CORO6 Coronin, Bos taurus

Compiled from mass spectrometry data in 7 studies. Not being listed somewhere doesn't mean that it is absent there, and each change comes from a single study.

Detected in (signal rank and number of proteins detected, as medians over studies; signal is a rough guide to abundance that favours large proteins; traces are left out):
  skeletal muscle: rank 330 of 940 (1 study)
  longissimus thoracis muscle: rank 390 of 600 (1 study)
  oocytes: rank 460 of 840 (1 study)
  4-6 cell embryo: rank 810 of 1600 (1 study)
  embryo: rank 920 of 1700 (1 study)
  blastocyst: rank 1600 of 2300 (1 study)

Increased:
  conventional differentiation medium vs undifferentiated myoblasts in myoblast medium — primary bovine myoblast lines derived from skeletal muscle and expanded in culture — 1.8x (n=2)